**Peroxisomal membrane protein PEX14 (TCDM_04247), Trypanosoma cruzi**

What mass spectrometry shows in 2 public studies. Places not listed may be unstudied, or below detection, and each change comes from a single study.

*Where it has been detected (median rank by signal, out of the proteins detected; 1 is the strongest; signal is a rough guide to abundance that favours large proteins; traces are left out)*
• cultured cells — no. 800 of 3400 (2 studies, 690 to 910)
• cultured cells (Trypanosoma cruzi with Rattus norvegicus) — no. 1800 of 3100 (1 study)

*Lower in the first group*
• metacyclic trypomastigotes vs epimastigotes — Trypanosoma cruzi Sylvio X10 metacyclic trypomastigotes purified from culture vs Trypanosoma cruzi Sylvio X10 epimastigotes from axenic culture — 2.6× (n=4)
• amastigotes vs epimastigotes — Trypanosoma cruzi Sylvio X10 amastigotes purified from infected H9-C2 cardiomyocyte cultures vs Trypanosoma cruzi Sylvio X10 epimastigotes from axenic culture — 3.2× (n=4)
• cell-derived trypomastigotes vs epimastigotes — Trypanosoma cruzi Sylvio X10 cell culture-derived trypomastigotes from infected H9-C2 cardiomyocyte cultures vs Trypanosoma cruzi Sylvio X10 epimastigotes from axenic culture — 2.6× (n=4)